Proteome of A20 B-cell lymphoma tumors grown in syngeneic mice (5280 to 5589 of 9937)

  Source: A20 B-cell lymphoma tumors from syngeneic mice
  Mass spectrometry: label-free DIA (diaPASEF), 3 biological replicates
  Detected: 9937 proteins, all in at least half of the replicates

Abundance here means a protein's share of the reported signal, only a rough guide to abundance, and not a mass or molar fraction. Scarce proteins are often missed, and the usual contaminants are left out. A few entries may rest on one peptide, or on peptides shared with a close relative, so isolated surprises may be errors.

  Tmed1 (Transmembrane emp24 domain-containing protein 1) [Q3V009] | 12 ppm
  Tdrd6 (Tudor domain-containing protein 6) [P61407] | 12 ppm
  Crip1 (Cysteine-rich protein 1) [P63254] | 12 ppm
  Tead4 (Transcriptional enhancer factor TEF-3) [Q62296] | 12 ppm, detected in 2 of 3
  Fmod (Fibromodulin) [P50608] | 12 ppm
  Eln (Elastin) [P54320] | 12 ppm
  Glmp (Glycosylated lysosomal membrane protein) [Q9JHJ3] | 12 ppm
  Map2k7 (Dual specificity mitogen-activated protein kinase kinase 7) [Q8CE90] | 12 ppm
  Tbck (TBC domain-containing protein kinase-like protein) [Q8BM85] | 12 ppm
  Slc35f6 (Solute carrier family 35 member F6) [Q8VE96] | 12 ppm
  Snupn (Snurportin-1) [Q80W37] | 12 ppm
  Znhit6 (Box C/D snoRNA protein 1) [Q3UFB2] | 12 ppm
  Gemin2 (Gem-associated protein 2) [Q9CQQ4] | 12 ppm
  Q3TTL0 (Uncharacterized protein C3orf38 homolog) | 12 ppm
  Tmem179b (Transmembrane protein 179B) [Q9CY24] | 12 ppm
  Prodh (Proline dehydrogenase 1, mitochondrial) [Q9WU79] | 12 ppm
  Asap2 (Arf-GAP with SH3 domain, ANK repeat and PH domain-containing protein 2) [Q7SIG6] | 12 ppm
  Map3k4 (Mitogen-activated protein kinase kinase kinase 4) [O08648] | 12 ppm
  Fech (Ferrochelatase, mitochondrial) [P22315] | 12 ppm
  Ell (RNA polymerase II elongation factor ELL) [O08856] | 12 ppm
  Piezo1 (Piezo-type mechanosensitive ion channel component 1) [E2JF22] | 12 ppm
  Mmrn2 (Multimerin-2) [A6H6E2] | 12 ppm
  Sox13 (Transcription factor SOX-13) [Q04891] | 12 ppm
  Sema4d (Semaphorin-4D) [O09126] | 12 ppm
  Mzt2 (Mitotic-spindle organizing protein 2) [Q9CQ25] | 12 ppm
  Aida (Axin interactor, dorsalization-associated protein) [Q8C4Q6] | 12 ppm
  Akt1s1 (Proline-rich AKT1 substrate 1) [Q9D1F4] | 12 ppm
  Slc35a2 (UDP-galactose translocator) [Q9R0M8] | 12 ppm
  Paox (Peroxisomal N(1)-acetyl-spermine/spermidine oxidase) [Q8C0L6] | 12 ppm
  Mlst8 (Target of rapamycin complex subunit LST8) [Q9DCJ1] | 12 ppm
  Ubxn6 (UBX domain-containing protein 6) [Q99PL6] | 12 ppm
  Slc10a7 (Sodium/bile acid cotransporter 7) [Q5PT53] | 12 ppm
  Calcoco1 (Calcium-binding and coiled-coil domain-containing protein 1) [Q8CGU1] | 12 ppm
  Terf1 (Telomeric repeat-binding factor 1) [P70371] | 12 ppm
  Thg1l (Probable tRNA(His) guanylyltransferase) [Q9CY52] | 12 ppm
  Serpind1 (Heparin cofactor 2) [P49182] | 12 ppm
  Mapk1ip1l (MAPK-interacting and spindle-stabilizing protein-like) [Q8BH93] | 12 ppm
  Gnptab (N-acetylglucosamine-1-phosphotransferase subunits alpha/beta) [Q69ZN6] | 12 ppm
  Nsl1 (Kinetochore-associated protein NSL1 homolog) [Q8K305] | 12 ppm
  Cyria (CYFIP-related Rac1 interactor A) [Q8BHZ0] | 12 ppm
  Pxdn (Peroxidasin homolog) [Q3UQ28] | 12 ppm
  Specc1l (Cytospin-A) [Q2KN98] | 12 ppm
  Otud6a (OTU domain-containing protein 6A) [Q6IE21] | 12 ppm
  Mef2b (Myocyte-specific enhancer factor 2B) [O55087] | 12 ppm
  Nsmaf (Protein FAN) [O35242] | 12 ppm
  Adgre5 (Adhesion G protein-coupled receptor E5) [Q9Z0M6] | 12 ppm
  Dennd4b (DENN domain-containing protein 4B) [Q3U1Y4] | 12 ppm
  Mkln1 (Muskelin) [O89050] | 12 ppm
  Dcaf5 (DDB1- and CUL4-associated factor 5) [Q80T85] | 12 ppm
  Ctdsp1 (Carboxy-terminal domain RNA polymerase II polypeptide A small phosphatase 1) [P58466] | 12 ppm
  Ccdc186 (Coiled-coil domain-containing protein 186) [Q8C9S4] | 12 ppm
  Q9D7E4 (UPF0449 protein C19orf25 homolog) | 12 ppm
  Degs1 (Sphingolipid delta(4)-desaturase DES1) [O09005] | 12 ppm
  Gcsam (Germinal center-associated signaling and motility protein) [Q6RFH4] | 12 ppm
  Tlr13 (Toll-like receptor 13) [Q6R5N8] | 12 ppm
  Spen (Msx2-interacting protein) [Q62504] | 12 ppm
  Tbc1d10b (TBC1 domain family member 10B) [Q8BHL3] | 12 ppm
  Dnase2 (Deoxyribonuclease-2-alpha) [P56542] | 12 ppm
  Rasa2 (Ras GTPase-activating protein 2) [P58069] | 12 ppm
  Brd1 (Bromodomain-containing protein 1) [G5E8P1] | 12 ppm
  Setdb1 (Histone-lysine N-methyltransferase SETDB1) [O88974] | 12 ppm
  Mbnl2 (Muscleblind-like protein 2) [Q8C181] | 12 ppm
  Dnajc21 (DnaJ homolog subfamily C member 21) [E9Q8D0] | 12 ppm
  Necap1 (Adaptin ear-binding coat-associated protein 1) [Q9CR95] | 12 ppm
  Aftph (Aftiphilin) [Q80WT5] | 12 ppm
  Mettl6 (tRNA N(3)-cytidine methyltransferase METTL6) [Q8BVH9] | 12 ppm
  Smg9 (Nonsense-mediated mRNA decay factor SMG9) [Q9DB90] | 12 ppm
  Rigi (Antiviral innate immune response receptor RIG-I) [Q6Q899] | 12 ppm
  Fbxo7 (F-box only protein 7) [Q3U7U3] | 12 ppm
  Med13l (Mediator of RNA polymerase II transcription subunit 13-like) [Q6JPI3] | 12 ppm
  Dhx40 (Probable ATP-dependent RNA helicase DHX40) [Q6PE54] | 12 ppm
  Ankrd46 (Ankyrin repeat domain-containing protein 46) [Q8BTZ5] | 12 ppm
  Impdh1 (Inosine-5'-monophosphate dehydrogenase 1) [P50096] | 12 ppm
  Tnip1 (TNFAIP3-interacting protein 1) [Q9WUU8] | 12 ppm
  Ercc4 (DNA repair endonuclease XPF) [Q9QZD4] | 12 ppm
  Cxcl10 (C-X-C motif chemokine 10) [P17515] | 12 ppm
  Rsbn1 (Lysine-specific demethylase 9) [Q80T69] | 12 ppm
  Aen (Apoptosis-enhancing nuclease) [Q9CZI9] | 12 ppm
  Pan2 (PAN2-PAN3 deadenylation complex catalytic subunit Pan2) [Q8BGF7] | 12 ppm
  Smim20 (Small integral membrane protein 20) [D3Z7Q2] | 12 ppm
  Fetub (Fetuin-B) [Q9QXC1] | 12 ppm
  Tsen54 (tRNA-splicing endonuclease subunit Sen54) [Q8C2A2] | 12 ppm
  Slc25a33 (Solute carrier family 25 member 33) [Q3TZX3] | 12 ppm
  Psmg3 (Proteasome assembly chaperone 3) [Q9CZH3] | 12 ppm
  Ankrd54 (Ankyrin repeat domain-containing protein 54) [Q91WK7] | 12 ppm
  Tmem147 (BOS complex subunit TMEM147) [Q9CQG6] | 12 ppm
  Thbs1 (Thrombospondin-1) [P35441] | 12 ppm
  Galt (Galactose-1-phosphate uridylyltransferase) [Q03249] | 12 ppm
  Slc12a4 (Solute carrier family 12 member 4) [Q9JIS8] | 12 ppm
  Lrrfip1 (Leucine-rich repeat flightless-interacting protein 1) [Q3UZ39] | 12 ppm
  Ly6a (Lymphocyte antigen 6A-2/6E-1) [P05533] | 12 ppm
  Rsrc2 (Arginine/serine-rich coiled-coil protein 2) [A2RTL5] | 12 ppm
  Tbl1xr1 (F-box-like/WD repeat-containing protein TBL1XR1) [Q8BHJ5] | 12 ppm
  Mgst3 (Glutathione S-transferase 3, mitochondrial) [Q9CPU4] | 12 ppm
  Rimoc1 (RAB7A-interacting MON1-CCZ1 complex subunit 1) [Q8BR90] | 12 ppm
  Cd99 (CD99 antigen) [Q8VCN6] | 11 ppm
  Sar1a (Small COPII coat GTPase SAR1A) [P36536] | 11 ppm
  Prkab2 (5'-AMP-activated protein kinase subunit beta-2) [Q6PAM0] | 11 ppm
  Mmp3 (Stromelysin-1) [P28862] | 11 ppm
  Gemin6 (Gem-associated protein 6) [Q9CX53] | 11 ppm
  Gid8 (Glucose-induced degradation protein 8 homolog) [Q9D7M1] | 11 ppm
  P3h1 (Prolyl 3-hydroxylase 1) [Q3V1T4] | 11 ppm
  B3galt6 (Beta-1,3-galactosyltransferase 6) [Q91Z92] | 11 ppm
  Arhgap29 (Rho GTPase-activating protein 29) [Q8CGF1] | 11 ppm
  Dennd4c (DENN domain-containing protein 4C) [A6H8H2] | 11 ppm
  Zer1 (Protein zer-1 homolog) [Q80ZJ6] | 11 ppm
  Nufip2 (FMR1-interacting protein NUFIP2) [Q5F2E7] | 11 ppm
  S100a11 (Protein S100-A11) [P50543] | 11 ppm
  Mob2 (MOB kinase activator 2) [Q8VI63] | 11 ppm
  C5 (Complement C5) [P06684] | 11 ppm
  Crcp (DNA-directed RNA polymerase III subunit RPC9) [O35427] | 11 ppm
  Wdtc1 (WD and tetratricopeptide repeats protein 1) [Q80ZK9] | 11 ppm
  Fbxl6 (F-box/LRR-repeat protein 6) [Q9QXW0] | 11 ppm
  Gpatch4 (G patch domain-containing protein 4) [Q3TFK5] | 11 ppm
  Mybpc2 (Myosin-binding protein C, fast-type) [Q5XKE0] | 11 ppm, detected in 2 of 3
  Blnk (B-cell linker protein) [Q9QUN3] | 11 ppm
  Rhob (Rho-related GTP-binding protein RhoB) [P62746] | 11 ppm
  Cntnap1 (Contactin-associated protein 1) [O54991] | 11 ppm
  Aldh5a1 (Succinate-semialdehyde dehydrogenase, mitochondrial) [Q8BWF0] | 11 ppm
  Dync2i1 (Cytoplasmic dynein 2 intermediate chain 1) [Q8C761] | 11 ppm
  Ino80 (Chromatin-remodeling ATPase INO80) [Q6ZPV2] | 11 ppm
  Slc12a7 (Solute carrier family 12 member 7) [Q9WVL3] | 11 ppm
  Itsn1 (Intersectin-1) [Q9Z0R4] | 11 ppm
  Mfap2 (Microfibrillar-associated protein 2) [P55002] | 11 ppm
  Q6PIU9 (Uncharacterized protein FLJ45252 homolog) | 11 ppm
  Sft2d3 (Vesicle transport protein SFT2C) [Q9CSV6] | 11 ppm
  Qsox1 (Sulfhydryl oxidase 1) [Q8BND5] | 11 ppm
  Parp4 (Protein mono-ADP-ribosyltransferase PARP4) [E9PYK3] | 11 ppm
  Gtf2h5 (General transcription factor IIH subunit 5) [Q8K2X8] | 11 ppm
  Acod1 (Cis-aconitate decarboxylase) [P54987] | 11 ppm
  Inpp5b (Type II inositol 1,4,5-trisphosphate 5-phosphatase) [Q8K337] | 11 ppm
  Pank3 (Pantothenate kinase 3) [Q8R2W9] | 11 ppm
  Fbxo45 (F-box/SPRY domain-containing protein 1) [Q8K3B1] | 11 ppm
  Spast (Spastin) [Q9QYY8] | 11 ppm
  Rnft1 (E3 ubiquitin-protein ligase RNFT1) [Q9DCN7] | 11 ppm
  Csf2ra (Granulocyte-macrophage colony-stimulating factor receptor subunit alpha) [Q00941] | 11 ppm
  Prg4 (Proteoglycan 4) [Q9JM99] | 11 ppm, detected in 2 of 3
  Macrod1 (ADP-ribose glycohydrolase MACROD1) [Q922B1] | 11 ppm
  Slc35a1 (CMP-sialic acid transporter) [Q61420] | 11 ppm
  Mef2c (Myocyte-specific enhancer factor 2C) [Q8CFN5] | 11 ppm
  Gnptg (N-acetylglucosamine-1-phosphotransferase subunit gamma) [Q6S5C2] | 11 ppm
  Jmjd8 (JmjC domain-containing protein 8) [Q3TA59] | 11 ppm
  Cbx8 (Chromobox protein homolog 8) [Q9QXV1] | 11 ppm
  C1s1 (Complement C1s-1 subcomponent) [Q8CG14] | 11 ppm
  Atp13a3 (Polyamine-transporting ATPase 13A3) [Q5XF89] | 11 ppm
  Nsrp1 (Nuclear speckle splicing regulatory protein 1) [Q5NCR9] | 11 ppm
  Il1rap (Interleukin-1 receptor accessory protein) [Q61730] | 11 ppm
  Polrmt (DNA-directed RNA polymerase, mitochondrial) [Q8BKF1] | 11 ppm
  Igfbp7 (Insulin-like growth factor-binding protein 7) [Q61581] | 11 ppm
  Ctsg (Cathepsin G) [P28293] | 11 ppm
  Stau2 (Double-stranded RNA-binding protein Staufen homolog 2) [Q8CJ67] | 11 ppm
  Brwd1 (Bromodomain and WD repeat-containing protein 1) [Q921C3] | 11 ppm
  Fkbp11 (Peptidyl-prolyl cis-trans isomerase FKBP11) [Q9D1M7] | 11 ppm
  Fbln5 (Fibulin-5) [Q9WVH9] | 11 ppm
  Fcsk (L-fucose kinase) [Q7TMC8] | 11 ppm
  Pex6 (Peroxisomal ATPase PEX6) [Q99LC9] | 11 ppm
  Ppm1d (Protein phosphatase 1D) [Q9QZ67] | 11 ppm
  Zbtb33 (Transcriptional regulator Kaiso) [Q8BN78] | 11 ppm
  Slc30a1 (Proton-coupled zinc antiporter SLC30A1) [Q60738] | 11 ppm
  Esam (Endothelial cell-selective adhesion molecule) [Q925F2] | 11 ppm
  Nme6 (Nucleoside diphosphate kinase 6) [O88425] | 11 ppm
  Ehbp1l1 (EH domain-binding protein 1-like protein 1) [Q99MS7] | 11 ppm
  Mief1 (Mitochondrial dynamics protein MID51) [Q8BGV8] | 11 ppm
  Eps8l2 (Epidermal growth factor receptor kinase substrate 8-like protein 2) [Q99K30] | 11 ppm
  Ubr7 (Putative E3 ubiquitin-protein ligase UBR7) [Q8BU04] | 11 ppm
  Pdia5 (Protein disulfide-isomerase A5) [Q921X9] | 11 ppm
  Bscl2 (Seipin) [Q9Z2E9] | 11 ppm
  Ormdl3 (ORM1-like protein 3) [Q9CPZ6] | 11 ppm
  Flcn (Folliculin) [Q8QZS3] | 11 ppm
  Tbc1d4 (TBC1 domain family member 4) [Q8BYJ6] | 11 ppm
  Meak7 (MTOR-associated protein MEAK7) [Q8K0P3] | 11 ppm
  Foxr1 (Forkhead box protein R1) [Q3UTB7] | 11 ppm
  Ampd3 (AMP deaminase 3) [O08739] | 11 ppm
  Slc39a14 (Metal cation symporter ZIP14) [Q75N73] | 11 ppm
  Acsf3 (Malonate--CoA ligase ACSF3, mitochondrial) [Q3URE1] | 11 ppm
  Cdh5 (Cadherin-5) [P55284] | 11 ppm
  FRRS1 (Ferric-chelate reductase 1) [Q8K385] | 11 ppm
  Misp (Mitotic interactor and substrate of PLK1) [Q9D279] | 11 ppm, detected in 2 of 3
  Rad51c (DNA repair protein RAD51 homolog 3) [Q924H5] | 11 ppm
  Cyld (Ubiquitin carboxyl-terminal hydrolase CYLD) [Q80TQ2] | 11 ppm
  Gngt2 (Guanine nucleotide-binding protein G(I)/G(S)/G(O) subunit gamma-T2) [Q61017] | 11 ppm
  Bnip2 (BCL2/adenovirus E1B 19 kDa protein-interacting protein 2) [O54940] | 11 ppm
  Raet1b (Retinoic acid early-inducible protein 1-beta) [O08603] | 11 ppm
  Camk2a (Calcium/calmodulin-dependent protein kinase type II subunit alpha) [P11798] | 11 ppm
  Ak6 (Adenylate kinase isoenzyme 6) [Q8VCP8] | 11 ppm
  Fchsd2 (F-BAR and double SH3 domains protein 2) [Q3USJ8] | 11 ppm
  Actr6 (Actin-related protein 6) [Q9D864] | 11 ppm
  Ung (Uracil-DNA glycosylase) [P97931] | 11 ppm
  Dennd2d (DENN domain-containing protein 2D) [Q91VV4] | 11 ppm
  Sike1 (Suppressor of IKBKE 1) [Q9CPR7] | 11 ppm
  Ndfip1 (NEDD4 family-interacting protein 1) [Q8R0W6] | 11 ppm
  Etnk1 (Ethanolamine kinase 1) [Q9D4V0] | 11 ppm
  Hmg20b (SWI/SNF-related matrix-associated actin-dependent regulator of chromatin subfamily E member 1-related) [Q9Z104] | 11 ppm
  Azgp1 (Zinc-alpha-2-glycoprotein) [Q64726] | 11 ppm
  Ap4e1 (AP-4 complex subunit epsilon-1) [Q80V94] | 11 ppm
  Mrc2 (C-type mannose receptor 2) [Q64449] | 11 ppm
  Hgsnat (Heparan-alpha-glucosaminide N-acetyltransferase) [Q3UDW8] | 11 ppm
  Acbd6 (Acyl-CoA-binding domain-containing protein 6) [Q9D061] | 11 ppm
  Mcee (Methylmalonyl-CoA epimerase, mitochondrial) [Q9D1I5] | 11 ppm
  Csad (Cysteine sulfinic acid decarboxylase) [Q9DBE0] | 11 ppm
  Plcl2 (Inactive phospholipase C-like protein 2) [Q8K394] | 11 ppm
  Tm2d3 (TM2 domain-containing protein 3) [Q8BJ83] | 11 ppm
  Hdac10 (Polyamine deacetylase HDAC10) [Q6P3E7] | 11 ppm
  Septin10 (Septin-10) [Q8C650] | 11 ppm
  Dclk1 (Serine/threonine-protein kinase DCLK1) [Q9JLM8] | 11 ppm
  Rasa4 (Ras GTPase-activating protein 4) [Q6PFQ7] | 11 ppm
  Pet100 (Protein PET100 homolog, mitochondrial) [P0DJE0] | 11 ppm
  Pdcl (Phosducin-like protein) [Q9DBX2] | 11 ppm
  Micu1 (Calcium uptake protein 1, mitochondrial) [Q8VCX5] | 11 ppm
  Lrrc41 (Leucine-rich repeat-containing protein 41) [Q8K1C9] | 11 ppm
  Micos13 (MICOS complex subunit MIC13) [Q8R404] | 11 ppm
  Nes (Nestin) [Q6P5H2] | 11 ppm
  Galc (Galactocerebrosidase) [P54818] | 11 ppm
  Cacul1 (CDK2-associated and cullin domain-containing protein 1) [Q8R0X2] | 11 ppm
  Q3U595 (Synaptic plasticity regulator PANTS) | 11 ppm
  Uqcc3 (Ubiquinol-cytochrome-c reductase complex assembly factor 3) [Q8K2T4] | 11 ppm
  Dnase1l1 (Deoxyribonuclease-1-like 1) [Q9D7J6] | 11 ppm
  Myh7b (Myosin-7B) [A2AQP0] | 11 ppm
  Srgap1 (SLIT-ROBO Rho GTPase-activating protein 1) [Q91Z69] | 11 ppm
  Sik3 (Serine/threonine-protein kinase SIK3) [Q6P4S6] | 11 ppm
  Zgpat (Zinc finger CCCH-type with G patch domain-containing protein) [Q8VDM1] | 11 ppm
  Fam3a (Protein FAM3A) [Q9D8T0] | 11 ppm
  Nfrkb (Nuclear factor related to kappa-B-binding protein) [Q6PIJ4] | 11 ppm
  Clec7a (C-type lectin domain family 7 member A) [Q6QLQ4] | 11 ppm
  Hycc1 (Hyccin) [Q6P9N1] | 11 ppm
  Knop1 (Lysine-rich nucleolar protein 1) [Q9Z2Q2] | 11 ppm
  Cyp4v2 (Cytochrome P450 4V2) [Q9DBW0] | 11 ppm
  Trarg1 (Trafficking regulator of GLUT4 1) [Q8C838] | 11 ppm
  Relch (RAB11-binding protein RELCH) [Q148V7] | 11 ppm
  Ap5b1 (AP-5 complex subunit beta-1) [Q3TAP4] | 11 ppm
  Nrbf2 (Nuclear receptor-binding factor 2) [Q8VCQ3] | 11 ppm
  Ankrd28 (Serine/threonine-protein phosphatase 6 regulatory ankyrin repeat subunit A) [Q505D1] | 11 ppm
  Ankrd44 (Serine/threonine-protein phosphatase 6 regulatory ankyrin repeat subunit B) [B2RXR6] | 11 ppm
  Cd5l (CD5 antigen-like) [Q9QWK4] | 11 ppm
  Ap4s1 (AP-4 complex subunit sigma-1) [Q9WVL1] | 11 ppm
  Cd151 (CD151 antigen) [O35566] | 11 ppm
  Tmem35b (Transmembrane protein 35B) [Q3U0Y2] | 11 ppm
  Cenph (Centromere protein H) [Q9QYM8] | 11 ppm
  Pofut2 (GDP-fucose protein O-fucosyltransferase 2) [Q8VHI3] | 11 ppm
  Srebf1 (Sterol regulatory element-binding protein 1) [Q9WTN3] | 11 ppm
  Src (Proto-oncogene tyrosine-protein kinase Src) [P05480] | 11 ppm
  Mms22l (Protein MMS22-like) [B1AUR6] | 11 ppm
  Xpr1 (Solute carrier family 53 member 1) [Q9Z0U0] | 11 ppm
  Slc38a7 (Sodium-coupled neutral amino acid transporter 7) [Q8BWH0] | 11 ppm
  Cdc42bpb (Serine/threonine-protein kinase MRCK beta) [Q7TT50] | 11 ppm
  Lsm1 (U6 snRNA-associated Sm-like protein LSm1) [Q8VC85] | 11 ppm
  Sgce (Epsilon-sarcoglycan) [O70258] | 11 ppm
  Shkbp1 (SH3KBP1-binding protein 1) [Q6P7W2] | 11 ppm
  Cramp1 (Protein cramped-like) [Q6PG95] | 11 ppm
  Tti1 (TELO2-interacting protein 1 homolog) [Q91V83] | 11 ppm
  Szt2 (KICSTOR complex protein SZT2) [A2A9C3] | 11 ppm
  Znf598 (E3 ubiquitin-protein ligase ZNF598) [Q80YR4] | 11 ppm
  Slc23a2 (Solute carrier family 23 member 2) [Q9EPR4] | 11 ppm
  Rlig1 (RNA ligase 1) [Q8BHN7] | 11 ppm
  Adat2 (tRNA-specific adenosine deaminase 2) [Q6P6J0] | 11 ppm
  Unk (RING finger protein unkempt homolog) [Q8BL48] | 11 ppm
  Med10 (Mediator of RNA polymerase II transcription subunit 10) [Q9CXU0] | 11 ppm
  Shld1 (Shieldin complex subunit 1) [Q9D112] | 11 ppm, detected in 2 of 3
  Ube2j2 (Ubiquitin-conjugating enzyme E2 J2) [Q6P073] | 10 ppm
  Garnl3 (GTPase-activating Rap/Ran-GAP domain-like protein 3) [Q3V0G7] | 10 ppm
  Fdx1 (Adrenodoxin, mitochondrial) [P46656] | 10 ppm
  Col3a1 (Collagen alpha-1(III) chain) [P08121] | 10 ppm
  Gsta4 (Glutathione S-transferase A4) [P24472] | 10 ppm
  Mfsd8 (Major facilitator superfamily domain-containing protein 8) [Q8BH31] | 10 ppm
  Ltf (Lactotransferrin) [P08071] | 10 ppm
  Rad52 (DNA repair protein RAD52 homolog) [P43352] | 10 ppm
  Plcb3 (1-phosphatidylinositol 4,5-bisphosphate phosphodiesterase beta-3) [P51432] | 10 ppm
  Snx20 (Sorting nexin-20) [Q9D2Y5] | 10 ppm
  Hmgn5 (High mobility group nucleosome-binding domain-containing protein 5) [Q9JL35] | 10 ppm
  Med11 (Mediator of RNA polymerase II transcription subunit 11) [Q9D8C6] | 10 ppm
  Bloc1s1 (Biogenesis of lysosome-related organelles complex 1 subunit 1) [O55102] | 10 ppm
  Cryzl2 (Quinone oxidoreductase-like protein 2) [Q3UNZ8] | 10 ppm
  Slc16a10 (Monocarboxylate transporter 10) [Q3U9N9] | 10 ppm
  Hif1an (Hypoxia-inducible factor 1-alpha inhibitor) [Q8BLR9] | 10 ppm
  Wac (WW domain-containing adapter protein with coiled-coil) [Q924H7] | 10 ppm
  Taf8 (Transcription initiation factor TFIID subunit 8) [Q9EQH4] | 10 ppm
  Bloc1s4 (Biogenesis of lysosome-related organelles complex 1 subunit 4) [Q8VED2] | 10 ppm
  Plau (Urokinase-type plasminogen activator) [P06869] | 10 ppm
  Abhd13 (Protein ABHD13) [Q80UX8] | 10 ppm
  Atp8b2 (Phospholipid-transporting ATPase ID) [P98199] | 10 ppm
  Scd2 (Stearoyl-CoA desaturase 2) [P13011] | 10 ppm
  Nepro (Nucleolus and neural progenitor protein) [Q8R2U2] | 10 ppm
  Rmnd5a (E3 ubiquitin-protein ligase RMND5A) [Q80YQ8] | 10 ppm
  Aven (Cell death regulator Aven) [Q9D9K3] | 10 ppm
  Cdk12 (Cyclin-dependent kinase 12) [Q14AX6] | 10 ppm
  Rfx5 (DNA-binding protein Rfx5) [Q9JL61] | 10 ppm
  Klhl6 (Kelch-like protein 6) [Q6V595] | 10 ppm
  Suv39h1 (Histone-lysine N-methyltransferase SUV39H1) [O54864] | 10 ppm
  Taok1 (Serine/threonine-protein kinase TAO1) [Q5F2E8] | 10 ppm
  Csnk1g2 (Casein kinase I isoform gamma-2) [Q8BVP5] | 10 ppm
  Gpsm1 (G-protein-signaling modulator 1) [Q6IR34] | 10 ppm
  Arhgap6 (Rho GTPase-activating protein 6) [O54834] | 10 ppm
  Stk3 (Serine/threonine-protein kinase 3) [Q9JI10] | 10 ppm
  Coq8a (Atypical kinase COQ8A, mitochondrial) [Q60936] | 10 ppm
  Slc39a11 (Zinc transporter ZIP11) [Q8BWY7] | 10 ppm
  Senp7 (Sentrin-specific protease 7) [Q8BUH8] | 10 ppm
  Hipk2 (Homeodomain-interacting protein kinase 2) [Q9QZR5] | 10 ppm
  Clasrp (CLK4-associating serine/arginine rich protein) [Q8CFC7] | 10 ppm
  Wdr59 (GATOR2 complex protein WDR59) [Q8C0M0] | 10 ppm
  Phf23 (PHD finger protein 23) [Q8BSN5] | 10 ppm
  Tmem50a (Transmembrane protein 50A) [Q9CXL1] | 10 ppm
  Cfl2 (Cofilin-2) [P45591] | 10 ppm
  Efnb1 (Ephrin-B1) [P52795] | 10 ppm
  Fmnl2 (Formin-like protein 2) [A2APV2] | 10 ppm
  Thap11 (THAP domain-containing protein 11) [Q9JJD0] | 10 ppm
  Q80WR5 (UPF0688 protein C1orf174 homolog) | 10 ppm
  Zfyve26 (Zinc finger FYVE domain-containing protein 26) [Q5DU37] | 10 ppm
  Hal (Histidine ammonia-lyase) [P35492] | 10 ppm
  Dennd6a (Protein DENND6A) [Q8BH65] | 10 ppm
  Tmem50b (Transmembrane protein 50B) [Q9D1X9] | 10 ppm